# Vitis vinifera VIT_03s0038g04560 (40S ribosomal protein S25)

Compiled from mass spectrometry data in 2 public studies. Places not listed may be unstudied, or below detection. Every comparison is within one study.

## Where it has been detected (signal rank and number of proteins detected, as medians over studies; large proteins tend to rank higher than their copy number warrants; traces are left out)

  leaf petiole (Vitis vinifera with Grapevine red blotch virus); rank 300 of 4000 (1 study)
  leaf petiole; rank 380 of 3900 (1 study)
  berry skin; rank 580 of 940 (1 study)
  leaf (Vitis vinifera with Grapevine red blotch virus); rank 1300 of 3000 (1 study)
  leaf; rank 1500 of 2900 (1 study)